## NP_001231584.1 (mesencephalic astrocyte-derived neurotrophic factor precursor) in Sus scrofa

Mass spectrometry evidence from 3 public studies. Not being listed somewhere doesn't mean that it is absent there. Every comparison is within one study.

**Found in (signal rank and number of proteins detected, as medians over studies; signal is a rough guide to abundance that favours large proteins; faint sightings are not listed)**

muscle satellite cells	no. 800 of 2700 (1 study)
heart	no. 890 of 1700 (1 study)
skeletal muscle	no. 1200 of 2100 (1 study)

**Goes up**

skeletal muscle of domestic pigs; DMD exon 52 deletion vs wild type, younger than 1 week: quantified only in DMD <1 week (n=4)